# PSMA8 (Proteasome 20S subunit alpha 8) in Oryctolagus cuniculus

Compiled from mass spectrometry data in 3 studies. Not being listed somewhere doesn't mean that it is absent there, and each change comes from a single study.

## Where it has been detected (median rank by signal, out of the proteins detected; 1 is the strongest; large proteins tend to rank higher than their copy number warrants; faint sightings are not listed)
seminal plasma: #190 of 460 (1 study)
heart left ventricle: #1300 of 4300 (1 study)

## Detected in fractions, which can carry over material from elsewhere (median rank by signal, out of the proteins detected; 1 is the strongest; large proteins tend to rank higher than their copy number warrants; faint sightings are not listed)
brain, extracellular vesicles: #180 of 1600 (1 study)